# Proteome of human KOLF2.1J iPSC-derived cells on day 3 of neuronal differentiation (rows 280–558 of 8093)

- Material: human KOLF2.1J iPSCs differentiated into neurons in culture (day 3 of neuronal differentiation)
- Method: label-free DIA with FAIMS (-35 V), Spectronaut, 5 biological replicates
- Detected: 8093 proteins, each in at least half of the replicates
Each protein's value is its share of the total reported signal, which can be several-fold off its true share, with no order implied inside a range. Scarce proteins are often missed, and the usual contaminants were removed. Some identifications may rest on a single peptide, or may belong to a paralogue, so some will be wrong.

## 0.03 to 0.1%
- ABCF1 (ATP-binding cassette sub-family F member 1) [Q8NE71]
- ACADM (Medium-chain specific acyl-CoA dehydrogenase, mitochondrial) [P11310]
- ACAT2 (Acetyl-CoA acetyltransferase, cytosolic) [Q9BWD1]
- ACIN1 (Apoptotic chromatin condensation inducer 1) [S4R3H4]
- ACOT7 (Cytosolic acyl coenzyme A thioester hydrolase) [O00154]
- ACSL3 (Fatty acid CoA ligase Acsl3) [O95573]
- ACTR2 (Actin-related protein 2) [P61160]
- ACTR3 (Actin-related protein 3) [P61158]
- ADD1 (Alpha-adducin) [E7ENY0]
- AFDN (Afadin) [P55196]
- AGPS (Alkyldihydroxyacetonephosphate synthase, peroxisomal) [O00116]
- AHCY (Adenosylhomocysteinase) [P23526]
- ALDH1B1 (Aldehyde dehydrogenase X, mitochondrial) [P30837]
- ALDH7A1 (Alpha-aminoadipic semialdehyde dehydrogenase) [P49419]
- ANXA6 (Annexin A6) [P08133]
- AP2B1 (AP-2 complex subunit beta) [P63010]
- APRT (Adenine phosphoribosyltransferase) [P07741]
- ARF3/ARF1 (ADP-ribosylation factor 3) [P61204]
- ASS1 (Argininosuccinate synthase) [P00966]
- ATP1A1 (Sodium/potassium-transporting ATPase subunit alpha-1) [P05023]
- ATP1A3 (Sodium/potassium-transporting ATPase subunit alpha-3) [P13637]
- ATP2A2 (Sarcoplasmic/endoplasmic reticulum calcium ATPase 2) [P16615]
- ATP5F1C (ATP synthase F(1) complex subunit gamma, mitochondrial) [P36542]
- ATP5PO (ATP synthase peripheral stalk subunit OSCP, mitochondrial) [P48047]
- ATP6V1B2 (V-type proton ATPase subunit B, brain isoform) [P21281]
- BASP1 (Brain acid soluble protein 1) [P80723]
- C1QBP (Complement component 1 Q subcomponent-binding protein, mitochondrial) [Q07021]
- CAD (Multifunctional protein CAD) [P27708]
- CALU (Calumenin) [O43852]
- CBX3 (Chromobox protein homolog 3) [Q13185]
- CBX5 (Chromobox protein homolog 5) [P45973]
- CCAR1 (Cell division cycle and apoptosis regulator protein 1) [Q8IX12]
- CCAR2 (Cell cycle and apoptosis regulator protein 2) [Q8N163]
- CCT7 (T-complex protein 1 subunit eta) [Q99832]
- CDC42 (Cell division control protein 42 homolog) [P60953]
- CHD4 (Chromodomain-helicase-DNA-binding protein 4) [Q14839]
- CKAP4 (Cytoskeleton-associated protein 4) [Q07065]
- CNDP2 (Cytosolic non-specific dipeptidase) [Q96KP4]
- CNOT1 (CCR4-NOT transcription complex subunit 1) [A5YKK6]
- COTL1 (Coactosin-like protein) [Q14019]
- CSDE1 (Cold shock domain-containing protein E1) [O75534]
- CSE1L (Exportin-2) [P55060]
- CSNK2B (Casein kinase II subunit beta) [P67870]
- CTNNA1 (Catenin alpha-1) [P35221]
- CTNND1 (Catenin delta-1) [O60716]
- CTTN (Src substrate cortactin) [Q14247]
- CYC1 (Cytochrome c1, heme protein, mitochondrial) [P08574]
- CYP51A1 (Lanosterol 14-alpha demethylase) [Q16850]
- DAD1 (Dolichyl-diphosphooligosaccharide--protein glycosyltransferase subunit DAD1) [P61803]
- DAZAP1 (DAZ-associated protein 1) [Q96EP5]
- DCX (Neuronal migration protein doublecortin) [O43602]
- DDX46 (Probable ATP-dependent RNA helicase DDX46) [Q7L014]
- DEK (Protein DEK) [P35659]
- DHCR24 (Delta(24)-sterol reductase) [Q15392]
- DNAJA4 (DnaJ homolog subfamily A member 4) [Q8WW22]
- DNAJC7 (DnaJ homolog subfamily C member 7) [Q99615]
- DPM1 (Dolichol-phosphate mannosyltransferase subunit 1) [O60762]
- DRG1 (Developmentally-regulated GTP-binding protein 1) [Q9Y295]
- DUT (Deoxyuridine 5'-triphosphate nucleotidohydrolase, mitochondrial) [P33316]
- DYNC1I2 (Cytoplasmic dynein 1 intermediate chain 2) [Q13409]
- ECHS1 (Enoyl-CoA hydratase, mitochondrial) [P30084]
- EDF1 (Endothelial differentiation-related factor 1) [O60869]
- EEF1A1 (Elongation factor 1-alpha 1) [P68104]
- EIF2S3 (Eukaryotic translation initiation factor 2 subunit 3) [P41091]
- EIF3C (Eukaryotic translation initiation factor 3 subunit C) [Q99613]
- EIF3G (Eukaryotic translation initiation factor 3 subunit G) [O75821]
- EIF3H (Eukaryotic translation initiation factor 3 subunit H) [O15372]
- EIF3L (Eukaryotic translation initiation factor 3 subunit L) [Q9Y262]
- EIF4B (Eukaryotic translation initiation factor 4B) [P23588]
- EIF4G1 (Eukaryotic translation initiation factor 4 gamma 1) [Q04637]
- EIF4G2 (Eukaryotic translation initiation factor 4 gamma 2) [P78344]
- EIF5B (Eukaryotic translation initiation factor 5B) [O60841]
- ELAVL2 (ELAV-like protein 2) [Q12926]
- EPB41 (Protein 4.1) [P11171]
- EPRS1 (Bifunctional glutamate/proline--tRNA ligase) [P07814]
- ERP29 (Endoplasmic reticulum resident protein 29) [P30040]
- ESD (S-formylglutathione hydrolase) [P10768]
- ETF1 (Eukaryotic peptide chain release factor subunit 1) [P62495]
- FARSA (Phenylalanine--tRNA ligase alpha subunit) [Q9Y285]
- FARSB (Phenylalanine--tRNA ligase beta subunit) [Q9NSD9]
- FBL (rRNA 2'-O-methyltransferase fibrillarin) [P22087]
- FH (Fumarate hydratase, mitochondrial) [P07954]
- FIGLA (Factor in the germline alpha) [Q6QHK4]
- FKBP4 (Peptidyl-prolyl cis-trans isomerase FKBP4) [Q02790]
- FLNB (Filamin-B) [O75369]
- G6PD (Glucose-6-phosphate 1-dehydrogenase) [P11413]
- GAA (Lysosomal alpha-glucosidase) [P10253]
- GARS1 (Glycine--tRNA ligase) [P41250]
- GART (Trifunctional purine biosynthetic protein adenosine-3) [P22102]
- GCN1 (Stalled ribosome sensor GCN1) [Q92616]
- GDI1 (Rab GDP dissociation inhibitor alpha) [P31150]
- GLIPR2 (Golgi-associated plant pathogenesis-related protein 1) [Q9H4G4]
- GLUD1 (Glutamate dehydrogenase 1, mitochondrial) [P00367]
- GMPS (GMP synthase [glutamine-hydrolyzing]) [P49915]
- GNAI3 (Guanine nucleotide-binding protein G(i) subunit alpha-3) [P08754]
- GNB2 (Guanine nucleotide-binding protein G(I)/G(S)/G(T) subunit beta-2) [P62879]
- GPI (Glucose-6-phosphate isomerase) [P06744]
- H1-3 (Histone H1.3) [P16402]
- H3BNC9 (Cytoplasmic polyadenylation element-binding protein 1)
- HADHB (Trifunctional enzyme subunit beta, mitochondrial) [P55084]
- HCFC1 (Host cell factor 1) [A6NEM2]
- HDLBP (Vigilin) [A0A024R4E5]
- HK1 (Hexokinase-1) [P19367]
- HMGCS1 (Hydroxymethylglutaryl-CoA synthase, cytoplasmic) [Q01581]
- HNRNPAB (Heterogeneous nuclear ribonucleoprotein A/B) [D6R9P3]
- HNRNPDL (Heterogeneous nuclear ribonucleoprotein D-like) [O14979]
- HNRNPL (Heterogeneous nuclear ribonucleoprotein L) [P14866]
- HNRNPUL1 (Heterogeneous nuclear ribonucleoprotein U-like protein 1) [Q9BUJ2]
- HNRNPUL2 (Heterogeneous nuclear ribonucleoprotein U-like protein 2) [Q1KMD3]
- IARS1 (Isoleucine--tRNA ligase, cytoplasmic) [P41252]
- IDH2 (Isocitrate dehydrogenase [NADP], mitochondrial) [P48735]
- IDS (Iduronate 2-sulfatase) [P22304]
- IGF2BP2 (Insulin-like growth factor 2 mRNA-binding protein 2) [Q9Y6M1]
- IMMT (MICOS complex subunit MIC60) [Q16891]
- IMPDH2 (Inosine-5'-monophosphate dehydrogenase 2) [P12268]
- IPO5 (Importin-5) [O00410]
- ISYNA1 (Inositol-3-phosphate synthase 1) [Q9NPH2]
- KDM1A (Lysine-specific histone demethylase 1A) [O60341]
- KIF5B (Kinesin-1 heavy chain) [P33176]
- KIF5C (Kinesin heavy chain isoform 5C) [O60282]
- LAMC1 (Laminin subunit gamma-1) [P11047]
- LARS1 (Leucine--tRNA ligase, cytoplasmic) [Q9P2J5]
- LIN28A (Protein lin-28 homolog A) [Q9H9Z2]
- LMNB2 (Lamin-B2) [Q03252]
- LRRC47 (Leucine-rich repeat-containing protein 47) [Q8N1G4]
- LTA4H (Leukotriene A-4 hydrolase) [P09960]
- LUC7L3 (Luc7-like protein 3) [O95232]
- MACF1 (Microtubule actin crosslinking factor 1) [H3BPE1]
- MACROH2A2 (Core histone macro-H2A.2) [Q9P0M6]
- MAP4 (Microtubule-associated protein) [E7EVA0]
- MARS1 (Methionine--tRNA ligase, cytoplasmic) [P56192]
- MCM2 (DNA replication licensing factor MCM2) [P49736]
- MCM3 (DNA replication licensing factor MCM3) [P25205]
- MCM4 (DNA replication licensing factor MCM4) [P33991]
- MCM5 (DNA replication licensing factor MCM5) [P33992]
- MCM6 (DNA replication licensing factor MCM6) [Q14566]
- MEGF10 (Multiple epidermal growth factor-like domains protein 10) [Q96KG7]
- MSH6 (DNA mismatch repair protein Msh6) [P52701]
- MTA2 (Metastasis-associated protein MTA2) [O94776]
- MTCH2 (Mitochondrial carrier homolog 2) [Q9Y6C9]
- MYH14 (Myosin-14) [Q7Z406]
- MYO18A (Unconventional myosin-XVIIIa) [Q92614]
- NAP1L4 (Nucleosome assembly protein 1-like 4) [Q99733]
- NARS1 (Asparagine--tRNA ligase, cytoplasmic) [O43776]
- NMT1 (Glycylpeptide N-tetradecanoyltransferase 1) [P30419]
- NOLC1 (Nucleolar and coiled-body phosphoprotein 1) [Q14978]
- NOMO1 (BOS complex subunit NOMO1) [Q15155]
- NOP56 (Nucleolar protein 56) [O00567]
- NOP58 (Nucleolar protein 58) [Q9Y2X3]
- NPEPPS (Puromycin-sensitive aminopeptidase) [P55786]
- NSF (Vesicle-fusing ATPase) [P46459]
- NUDT5 (ADP-sugar pyrophosphatase) [Q9UKK9]
- NUMA1 [A0A087WY61]
- OLA1 (Obg-like ATPase 1) [Q9NTK5]
- OXSR1 (Serine/threonine-protein kinase OSR1) [O95747]
- PAFAH1B1 (Platelet-activating factor acetylhydrolase IB subunit beta) [P43034]
- PARK7 (Parkinson disease protein 7) [Q99497]
- PCNA (Proliferating cell nuclear antigen) [P12004]
- PCNP (PEST proteolytic signal-containing nuclear protein) [Q8WW12]
- PDCD11 (Protein RRP5 homolog) [Q14690]
- PDHB (Pyruvate dehydrogenase E1 component subunit beta, mitochondrial) [P11177]
- PFAS (Phosphoribosylformylglycinamidine synthase) [O15067]
- PFN1 (Profilin-1) [P07737]
- PGK2 (Phosphoglycerate kinase 2) [P07205]
- PHB1 (Prohibitin 1) [P35232]
- POLDIP3 (Polymerase delta-interacting protein 3) [Q9BY77]
- PPP1CC (Serine/threonine-protein phosphatase PP1-gamma catalytic subunit) [P36873]
- PPP2CA (Serine/threonine-protein phosphatase 2A catalytic subunit alpha isoform) [P67775]
- PPP2R1A (Serine/threonine-protein phosphatase 2A 65 kDa regulatory subunit A alpha isoform) [P30153]
- PRDX5 (Peroxiredoxin-5, mitochondrial) [P30044]
- PRDX6 (Peroxiredoxin-6) [P30041]
- PRPF8 (Pre-mRNA-processing-splicing factor 8) [Q6P2Q9]
- PRPS1 (Ribose-phosphate pyrophosphokinase 1) [P60891]
- PRPSAP2 (Phosphoribosyl pyrophosphate synthase-associated protein 2) [O60256]
- PSMA1 (Proteasome subunit alpha type-1) [P25786]
- PSMA6 (Proteasome subunit alpha type-6) [P60900]
- PSMC1 (26S proteasome regulatory subunit 4) [P62191]
- PSMC3 (26S proteasome regulatory subunit 6A) [P17980]
- PSMC4 (26S proteasome regulatory subunit 6B) [P43686]
- PSMD1 (26S proteasome non-ATPase regulatory subunit 1) [Q99460]
- PSMD11 (26S proteasome non-ATPase regulatory subunit 11) [O00231]
- PSMD2 (26S proteasome non-ATPase regulatory subunit 2) [Q13200]
- PSMD3 (26S proteasome non-ATPase regulatory subunit 3) [O43242]
- PSMD6 (26S proteasome non-ATPase regulatory subunit 6) [Q15008]
- PYGB (Glycogen phosphorylase, brain form) [P11216]
- QARS1 (Glutamine--tRNA ligase) [P47897]
- QPRT (Nicotinate-nucleotide pyrophosphorylase [carboxylating]) [Q15274]
- RAB11A/RAB11B (Ras-related protein Rab-11A) [P62491]
- RAB5C (Ras-related protein Rab-5C) [P51148]
- RAC1 (Ras-related C3 botulinum toxin substrate 1) [P63000]
- RAP1B (Ras-related protein Rap-1b) [P61224]
- RBM39 (RNA-binding protein 39) [Q14498]
- RCC2 (Protein RCC2) [Q9P258]
- RHOA (Transforming protein RhoA) [P61586]
- RNH1 (Ribonuclease inhibitor) [P13489]
- RPL13 (Large ribosomal subunit protein eL13) [P26373]
- RPL15 (Large ribosomal subunit protein eL15) [P61313]
- RPL17 (Large ribosomal subunit protein uL22) [P18621]
- RPL18 (Large ribosomal subunit protein eL18) [Q07020]
- RPL19 (Large ribosomal subunit protein eL19) [P84098]
- RPL21 (Large ribosomal subunit protein eL21) [P46778]
- RPL27A (Large ribosomal subunit protein uL15) [P46776]
- RPL32 (Large ribosomal subunit protein eL32) [P62910]
- RPL9 (Large ribosomal subunit protein uL6) [P32969]
- RPN2 (Dolichyl-diphosphooligosaccharide--protein glycosyltransferase subunit 2) [P04844]
- RPS15 (Small ribosomal subunit protein uS19) [P62841]
- RPS20 (Small ribosomal subunit protein uS10) [P60866]
- RSL1D1 (Ribosomal L1 domain-containing protein 1) [O76021]
- RTCB (RNA-splicing ligase RtcB homolog) [Q9Y3I0]
- RUVBL2 (RuvB-like 2) [Q9Y230]
- SAP18 (Histone deacetylase complex subunit SAP18) [O00422]
- SARS1 (Serine--tRNA ligase, cytoplasmic) [P49591]
- SART3 (Spliceosome associated factor 3, U4/U6 recycling protein) [A0A499FI31]
- SCRN1 (Secernin-1) [Q12765]
- SDCBP (Syntenin-1) [O00560]
- SDHA (Succinate dehydrogenase [ubiquinone] flavoprotein subunit, mitochondrial) [P31040]
- SEC31A (Protein transport protein Sec31A) [O94979]
- SEPTIN7 (Septin-7) [Q16181]
- SERBP1 (SERPINE1 mRNA-binding protein 1) [Q8NC51]
- SF1 (Splicing factor 1) [Q15637]
- SFPQ (Splicing factor, proline- and glutamine-rich) [P23246]
- SLC25A4/SLC25A6 (ADP/ATP translocase 1) [P12235]
- SLC25A5 (ADP/ATP translocase 2) [P05141]
- SLC3A2 (Amino acid transporter heavy chain SLC3A2) [P08195]
- SMARCA4 (SWI/SNF-related matrix-associated actin-dependent regulator of chromatin subfamily A member 4) [P51532]
- SMARCB1 (SWI/SNF-related matrix-associated actin-dependent regulator of chromatin subfamily B member 1) [Q12824]
- SMARCC2 (SWI/SNF complex subunit SMARCC2) [Q8TAQ2]
- SMC3 (Structural maintenance of chromosomes protein 3) [Q9UQE7]
- SND1 (Staphylococcal nuclease domain-containing protein 1) [Q7KZF4]
- SNRNP200 (U5 small nuclear ribonucleoprotein 200 kDa helicase) [O75643]
- SNRPB (Small nuclear ribonucleoprotein-associated proteins B and B') [P14678]
- SNRPE (Small nuclear ribonucleoprotein E) [P62304]
- SNU13 (NHP2-like protein 1) [P55769]
- SOD1 (Superoxide dismutase [Cu-Zn]) [P00441]
- SPCS2 (Signal peptidase complex subunit 2) [Q15005]
- SPRYD7 (SPRY domain-containing protein 7) [Q5W111]
- SPTAN1 (Spectrin alpha chain, non-erythrocytic 1) [Q13813]
- SRRM2 (Serine/arginine repetitive matrix protein 2) [Q9UQ35]
- SRRT (Serrate RNA effector molecule homolog) [Q9BXP5]
- SRSF10 (Serine/arginine-rich splicing factor 10) [O75494]
- SSBP1 (Single-stranded DNA-binding protein, mitochondrial) [Q04837]
- SSR3 (Translocon-associated protein subunit gamma) [Q9UNL2]
- STOML2 (Stomatin-like protein 2, mitochondrial) [Q9UJZ1]
- STRAP (Serine-threonine kinase receptor-associated protein) [Q9Y3F4]
- TALDO1 (Transaldolase) [P37837]
- TARDBP (TAR DNA-binding protein 43) [Q13148]
- TCEA1 (Transcription elongation factor A protein 1) [P23193]
- THRAP3 (Thyroid hormone receptor-associated protein 3) [Q9Y2W1]
- TIMM50 (Mitochondrial import inner membrane translocase subunit TIM50) [Q3ZCQ8]
- TM9SF2 (Transmembrane 9 superfamily member 2) [Q99805]
- TMX1 (Thioredoxin-related transmembrane protein 1) [Q9H3N1]
- TNPO1 (Transportin-1) [Q92973]
- TOP1 (DNA topoisomerase 1) [P11387]
- TP53BP1 (TP53-binding protein 1) [Q12888]
- TPM4 (Tropomyosin alpha-4 chain) [P67936]
- TPP2 (Tripeptidyl-peptidase 2) [P29144]
- TRA2A (Transformer-2 protein homolog alpha) [Q13595]
- TRAP1 (Heat shock protein 75 kDa, mitochondrial) [Q12931]
- TUBB8 (Tubulin beta-8 chain) [Q3ZCM7]
- U2SURP (U2 snRNP-associated SURP motif-containing protein) [O15042]
- UBE2E3 (Ubiquitin-conjugating enzyme E2 E3) [Q969T4]
- UBLCP1 (Ubiquitin-like domain-containing CTD phosphatase 1) [Q8WVY7]
- UGGT1 (UDP-glucose:glycoprotein glucosyltransferase 1) [Q9NYU2]
- UGP2 (UTP--glucose-1-phosphate uridylyltransferase) [Q16851]
- UMPS (Uridine 5'-monophosphate synthase) [P11172]
- UQCRC2 (Cytochrome b-c1 complex subunit 2, mitochondrial) [P22695]
- USP14 (Ubiquitin carboxyl-terminal hydrolase 14) [P54578]
- USP7 (Ubiquitin carboxyl-terminal hydrolase 7) [Q93009]
- VAT1 (Synaptic vesicle membrane protein VAT-1 homolog) [Q99536]
- VDAC2 (Non-selective voltage-gated ion channel VDAC2) [P45880]
- VDAC3 (Non-selective voltage-gated ion channel VDAC3) [Q9Y277]
- VRK1 (Serine/threonine-protein kinase VRK1) [Q99986]
- WDR1 (WD repeat-containing protein 1) [O75083]
- XPO1 (Exportin-1) [O14980]
- XPO5 (Exportin-5) [Q9HAV4]
- XRN2 (5'-3' exoribonuclease 2) [Q9H0D6]
- YARS1 (Tyrosine--tRNA ligase, cytoplasmic) [P54577]
- YWHAH (14-3-3 protein eta) [Q04917]
- YWHAQ (14-3-3 protein theta) [P27348]